ALA1, Phospholipid-transporting ATPase 1, Arabidopsis thaliana

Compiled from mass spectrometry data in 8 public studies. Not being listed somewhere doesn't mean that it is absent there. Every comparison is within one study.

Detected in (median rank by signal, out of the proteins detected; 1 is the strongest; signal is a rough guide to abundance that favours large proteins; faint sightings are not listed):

- root	no. 2700 of 7600 (3 studies, 1800 to 3400)
- shoot	no. 2700 of 6100 (2 studies, 1900 to 3400)
- seedling	no. 2500 of 5100 (2 studies, 2200 to 2900)
- whole plant	no. 3700 of 10000 (1 study)

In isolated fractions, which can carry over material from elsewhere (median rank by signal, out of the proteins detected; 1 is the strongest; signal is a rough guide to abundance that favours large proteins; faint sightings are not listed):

- root, plasma membrane	no. 600 of 4800 (1 study)

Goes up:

- Arabidopsis thaliana Col-0 plants | nitrogen starvation vs control with nitrogen | 2.9-fold (n=4)

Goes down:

- roots of 11-day-old Arabidopsis thaliana seedlings | 10 mM KNO3 vs 1 mM KNO3, in Col-0 wild type | 1.5-fold (n=4)

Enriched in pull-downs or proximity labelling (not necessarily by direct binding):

- streptavidin pull-downs from roots of Arabidopsis thaliana seedlings fed biotin | CASP1-TurboID vs cytosolic TurboID | 15-fold (n=3)